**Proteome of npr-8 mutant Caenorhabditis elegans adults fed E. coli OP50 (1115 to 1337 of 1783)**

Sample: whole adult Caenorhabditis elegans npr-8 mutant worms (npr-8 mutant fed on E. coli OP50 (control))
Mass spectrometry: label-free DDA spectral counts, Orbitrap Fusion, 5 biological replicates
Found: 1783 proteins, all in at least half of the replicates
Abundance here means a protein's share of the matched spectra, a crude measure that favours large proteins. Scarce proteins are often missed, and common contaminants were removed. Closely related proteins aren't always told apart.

Gene,Description,Share (ppm),Detected in
spat-2,"SPAT-2, isoform a",120,5/5
CELE_E01G4.6,CPG4 domain-containing protein,120,5/5
his-11/his-41/his-48/…,Histone H2B 1,120,5/5
CELE_F39B2.3,15-oxoprostaglandin 13-reductase,120,5/5
F01G4.6,"Phosphate carrier protein, mitochondrial",120,4/5
daf-31,N-alpha-acetyltransferase daf-31,120,5/5
fipr-21,FIP (Fungus-Induced Protein) Related,120,5/5
dhs-11,,120,5/5
rpl-23A.1,Large ribosomal subunit protein uL23A,120,5/5
arx-3,Actin-related protein 2/3 complex subunit,120,5/5
marb-1,Isochorismatase domain-containing protein 1,120,5/5
rod-1,Kinetochore-associated protein rod-1,120,5/5
mvk-1,"MVK-1, isoform b",120,5/5
ilys-3,Invertebrate-type lysozyme 3,120,5/5
CELE_F21C10.10,3-hydroxyacyl-CoA dehydrogenase NAD binding domain-containing protein,120,5/5
Y53F4B.39,Beta-lactamase-like protein 2 homolog,120,5/5
CELE_R09H10.5,EGF-like domain-containing protein,120,4/5
fkb-5,peptidylprolyl isomerase,120,5/5
cht-1,Probable endochitinase,120,5/5
ubxn-6,UBX domain-containing protein 6,120,5/5
CELE_F53H4.2,DUF19 domain-containing protein,120,5/5
pfas-1,Probable phosphoribosylformylglycinamidine synthase,120,5/5
ctl-2,Peroxisomal catalase 1,110,5/5
CELE_F58B4.5,CHK kinase-like domain-containing protein,110,5/5
klo-1,Glycoside hydrolase family 1 protein,110,5/5
tyr-4,ShKT domain-containing protein,110,5/5
rbm-26,C3H1-type domain-containing protein,110,5/5
CELE_K11D12.7,BPTI/Kunitz inhibitor domain-containing protein,110,5/5
Y47D3A.21,Density-regulated protein homolog,110,5/5
aipl-1,Anaphase-promoting complex subunit 4-like WD40 domain-containing protein,110,4/5
snap-1,Alpha-soluble NSF attachment protein,110,4/5
snx-6,"SNX-6, isoform a",110,5/5
txdc-12.1,Thioredoxin domain-containing protein,110,5/5
klc-2,Kinesin light chain,110,5/5
F5GU60,,110,5/5
tdo-2,"Tryptophan 2,3-dioxygenase",110,5/5
mrps-5,Small ribosomal subunit protein uS5m,110,5/5
CELE_R102.2,DUF4440 domain-containing protein,110,5/5
sbds-1,Ribosome maturation protein SBDS,110,5/5
srlf-7,SXP/RAL-2 family protein Ani s 5-like cation-binding domain-containing protein,110,5/5
lgmn-1,legumain,110,5/5
lpin-1,LNS2/PITP domain-containing protein,110,5/5
mek-1,Dual specificity mitogen-activated protein kinase kinase mek-1,110,5/5
F36G3.2,Uncharacterized protein F36G3.2,110,5/5
ddo-2,D-aspartate oxidase 2,110,5/5
ttr-48,Transthyretin-like family protein,110,4/5
CELE_W01B11.6,"W01B11.6, isoform a",110,5/5
zyg-9,Zygote defective protein 9,110,5/5
amph-1,Amphiphysin,110,5/5
dbn-1,DreBriN 1/DreBriN-like (Where Drebrin is from Developmentally REgulated BRaIN protein) family homolog,110,5/5
csq-1,Calsequestrin,110,5/5
CELE_Y73E7A.1,"Y73E7A.1, isoform a",110,5/5
CELE_F38B6.4,Trifunctional purine biosynthetic protein adenosine-3,110,5/5
trx-4,Thioredoxin,110,5/5
kgb-1,GLH-binding kinase 1,110,5/5
gfat-1,"GFAT-1, isoform a",110,5/5
CELE_T08G11.1,"T08G11.1, isoform a",110,5/5
emg-1,Ribosomal RNA small subunit methyltransferase nep-1,110,5/5
pwp-1,WD_REPEATS_REGION domain-containing protein,110,5/5
ZK632.9,Uncharacterized protein ZK632.9,110,5/5
CELE_F20D1.3,Protein Skeletor,110,5/5
air-1,Aurora kinase,110,4/5
unc-11,Phosphatidylinositol-binding clathrin assembly protein unc-11,110,4/5
ppw-1,Piwi-like protein,110,5/5
mrps-35,"MRPS-35, isoform a",110,5/5
perm-2,Secreted protein,110,5/5
gst-28,glutathione transferase,110,5/5
eea-1,"EEA-1, isoform a",110,5/5
cey-1,CSD domain-containing protein,110,5/5
CELE_F13H8.3,Inosine/uridine-preferring nucleoside hydrolase domain-containing protein,110,5/5
tax-6,Serine/threonine-protein phosphatase 2B catalytic subunit,110,5/5
tbb-6,Tubulin beta chain,110,5/5
swsn-6,Actin-related protein 4,110,5/5
gln-5,glutamine synthetase,110,5/5
decr-1.1,Uncharacterized oxidoreductase F53C11.3,110,5/5
CELE_Y55F3BR.6,SHSP domain-containing protein,110,5/5
eat-6,Sodium/potassium-transporting ATPase subunit alpha,110,4/5
trm-1,tRNA (guanine(26)-N(2))-dimethyltransferase,110,5/5
glod-4,Glyoxalase 1,110,5/5
csn-1,COP9 signalosome complex subunit 1,110,5/5
ril-1,RNAi-Induced Longevity,110,5/5
tmyb-1,TOM1-like protein 2,110,5/5
CELE_Y37E11B.5,tRNA-dihydrouridine(47) synthase,110,5/5
npp-7,RanBP2-type domain-containing protein,110,4/5
sds-22,Protein phosphatase 1 regulatory subunit SDS22 homolog,110,5/5
lam-1,"LAM-1, isoform a",95,5/5
natc-2,N-terminal methionine N(alpha)-acetyltransferase NatC,95,5/5
cyn-12,Peptidyl-prolyl cis-trans isomerase,95,5/5
CELE_W03F8.4,EKC/KEOPS complex subunit TPRKB,95,5/5
rpac-19,Probable DNA-directed RNA polymerases I and III subunit RPAC2,95,5/5
nrfl-1,Na(+)/H(+) exchange regulatory cofactor-like protein nrfl-1,95,5/5
C35D10.6,NADP-dependent oxidoreductase domain-containing protein,94,5/5
pat-10,EF-hand domain-containing protein,94,5/5
CELE_Y54G11A.2,Coiled-coil domain-containing protein 25,94,5/5
elc-1,Elongin-C,94,5/5
D2005.3,Uncharacterized protein D2005.3,94,5/5
lsm-6,U6 snRNA-associated Sm-like protein LSm6,94,5/5
CELE_Y54E10A.6,B3/B4 tRNA-binding domain-containing protein,94,5/5
CELE_F54C9.3,Ovule protein,94,5/5
fars-2,"FARS-2, isoform a",94,5/5
oxy-5,Uncharacterized protein,94,5/5
acox-1.1,Acyl-coenzyme A oxidase acox-1.1,94,5/5
vps-35,Vacuolar protein sorting-associated protein 35,94,5/5
har-1,Hemiasterlin resistant protein 1,94,5/5
nos-3,Nanos-type domain-containing protein,94,5/5
ret-1,Reticulon-like protein,94,5/5
acs-14,4-coumarate--CoA ligase,94,5/5
ctg-1,Protein ctg-1,94,5/5
mrps-31,Small ribosomal subunit protein mS31,94,5/5
nsf-1,Vesicle-fusing ATPase,94,5/5
rae-1,mRNA export factor rae-1,94,5/5
CELE_Y71H2B.4,Lipoprotein,94,5/5
imph-1,K Homology domain-containing protein,94,5/5
lias-1,"Lipoyl synthase, mitochondrial",94,5/5
bub-1,Mitotic checkpoint serine/threonine-protein kinase bub-1,93,5/5
ensa-1,mRNA stability protein,93,5/5
guk-1,guanylate kinase,93,5/5
C43E11.9,60S ribosome subunit biogenesis protein NIP7 homolog,93,5/5
metr-1,Probable methionine synthase,93,4/5
CELE_F08F8.7,Ribulose-phosphate 3-epimerase,93,5/5
hgrs-1,Hepatocyte growth factor-regulated tyrosine kinase substrate,93,5/5
sams-4,Probable S-adenosylmethionine synthase 4,93,5/5
CELE_T23G11.7,"T23G11.7, isoform b",93,5/5
sup-36,SUPpressor,93,5/5
ech-2,"ECH-2, isoform b",93,5/5
let-70,Ubiquitin-conjugating enzyme E2 2,93,5/5
cyn-15,peptidylprolyl isomerase,93,5/5
mtr-4,mRNA transport homolog 4,93,5/5
CELE_K10C3.5,"K10C3.5, isoform a",93,5/5
pfd-6,Probable prefoldin subunit 6,93,5/5
gmap-1,GM2 Activator Protein family member,93,5/5
erh-2,Enhancer of rudimentary homolog 2,93,5/5
F15G9.1,Uncharacterized protein F15G9.1,93,5/5
uaf-2,Splicing factor U2AF 35 kDa subunit,93,5/5
cul-1,Cullin-1,93,4/5
otub-1,Ubiquitin thioesterase otubain-like,93,5/5
Q9Y052,Thymidylate synthase,93,4/5
CELE_F56C9.10,"F56C9.10, isoform a",93,5/5
snap-29,Soluble NSF attachment protein 29,93,5/5
mlc-7,EF-hand domain-containing protein,93,5/5
F25B5.6,Putative folylpolyglutamate synthase,92,5/5
C08B6.8,Probable oligoribonuclease,92,5/5
ttr-16,Transthyretin-like protein 16,92,4/5
his-1,Histone H4,92,4/5
adr-1,A-to-I RNA editing regulator adr-1,92,5/5
hecd-1,E3 ubiquitin-protein ligase hecd-1,92,5/5
tag-335,Mannose-1-phosphate guanylyltransferase catalytic subunit beta,92,5/5
C17C3.1,Palmitoyl-CoA hydrolase,92,5/5
fkb-3,Peptidyl-prolyl cis-trans isomerase,92,5/5
cmd-1,Calmodulin,92,5/5
rpl-29,"RPL-29, isoform a",92,5/5
rml-3,"dTDP-4-dehydrorhamnose 3,5-epimerase",92,5/5
CELE_F19B6.1,Uridine kinase,92,4/5
CELE_F18A1.7,Chondroitin proteoglycan 4 domain-containing protein,92,4/5
CELE_ZK856.7,Secreted protein,92,5/5
CELE_D1086.7,CW domain-containing protein,92,5/5
cope-1,Coatomer subunit epsilon,92,5/5
trm-2a,tRNA (uracil(54)-C(5))-methyltransferase,92,5/5
B0564.2,"B0564.2, isoform a",91,4/5
mrpl-44,Large ribosomal subunit protein mL44,79,5/5
cest-25,Carboxylesterase type B domain-containing protein,79,5/5
R05D3.9/R05D3.10,Uncharacterized protein R05D3.9,79,5/5
CELE_Y94H6A.10,"Ulp1 protease family, C-terminal catalytic domain containing protein",79,5/5
CELE_Y38E10A.22,"Y38E10A.22, isoform a",79,5/5
CELE_ZK909.3,"Guanosine-3',5'-bis(diphosphate) 3'-pyrophosphohydrolase MESH1",79,5/5
C32D5.8,protein-disulfide reductase,79,5/5
B0035.3,Macro domain-containing protein,79,5/5
CELE_F39H2.3,Aminomethyltransferase folate-binding domain-containing protein,79,5/5
F10C2.4,DNA polymerase delta catalytic subunit,78,5/5
csn-6,COP9 signalosome complex subunit 6,78,5/5
tost-1,Protein tost-1,78,5/5
atg-4.1,Cysteine protease atg-4.1,78,4/5
atg-18,Autophagy-related protein 18,78,4/5
CELE_F40G9.17,26S proteasome non-ATPase regulatory subunit 10,78,5/5
haao-1,"3-hydroxyanthranilate 3,4-dioxygenase",78,4/5
ttr-15,Transthyretin-like protein 15,78,5/5
gln-1,glutamine synthetase,78,5/5
pdhk-2,"Probable [pyruvate dehydrogenase (acetyl-transferring)] kinase, mitochondrial",78,5/5
gck-3,Germinal center kinase 3,78,5/5
ttr-5,Transthyretin-like protein 5,78,5/5
spt-5,Transcription elongation factor SPT5,78,5/5
skr-4,Skp1-related protein,78,5/5
bicd-1,Protein bicaudal D homolog,78,5/5
spt-16,FACT complex subunit spt-16,78,4/5
y62h9a.4,DUF4362 domain-containing protein,78,4/5
nst-1,Guanine nucleotide-binding protein-like 3 homolog,78,4/5
idhg-2,Isocitrate dehydrogenase,78,4/5
T27F2.1,Uncharacterized protein T27F2.1,78,4/5
CELE_F31D4.2,Sugar phosphate phosphatase,78,5/5
nhl-2,B box-type domain-containing protein,78,4/5
vha-20,Vacuolar H ATPase,78,5/5
bre-1,"GDP-mannose 4,6 dehydratase 1",78,5/5
cor-1,Coronin-like protein cor-1,78,4/5
CELE_D1086.10,"D1086.10, isoform c",78,4/5
cth-1,cystathionine gamma-lyase,78,5/5
glrx-21,"GLRX-21, isoform a",78,5/5
CELE_T21H3.1,"T21H3.1, isoform a",78,4/5
thn-2,Pathogenesis-related protein 5-like,78,5/5
CELE_ZK546.2,"ZK546.2, isoform a",78,5/5
wdr-12,Ribosome biogenesis protein WDR12 homolog,78,5/5
trd-1,Tetratricopeptide repeat-containing protein trd-1,78,5/5
unc-85,Probable histone chaperone asf-1,78,4/5
ivns-1,BTB domain-containing protein,78,5/5
sahd-1,Deoxynucleoside triphosphate triphosphohydrolase sahd-1,78,5/5
copz-1,Probable coatomer subunit zeta,78,4/5
sdha-2,"Succinate dehydrogenase [ubiquinone] flavoprotein subunit, mitochondrial",77,5/5
ggtb-1,Probable geranylgeranyl transferase type-2 subunit beta,77,5/5
CELE_E02D9.1,"E02D9.1, isoform c",77,4/5
laf-1,ATP-dependent RNA helicase laf-1,77,4/5
iscu-1,NIF system FeS cluster assembly NifU N-terminal domain-containing protein,77,5/5
raga-1,GTP-binding protein,77,5/5
ecps-1,Proteasome component Ecm29 N-terminal domain-containing protein,77,4/5
istr-1,"ISTR-1, isoform a",77,5/5
CELE_T04A11.1,Phenazine biosynthesis-like domain-containing protein,77,5/5
htz-1,Histone H2A.V,77,5/5
mec-12,Tubulin alpha-3 chain,77,4/5
cyn-6,Peptidyl-prolyl cis-trans isomerase 6,77,4/5
spp-5,Saposin B-type domain-containing protein,77,5/5
moag-4,Modifier of protein aggregation 4,77,5/5
vps-60,Charged multivesicular body protein 5,77,5/5
dap-3,Small ribosomal subunit protein mS29,77,5/5
pus-1,tRNA pseudouridine synthase,77,4/5
unc-112,Protein unc-112,77,4/5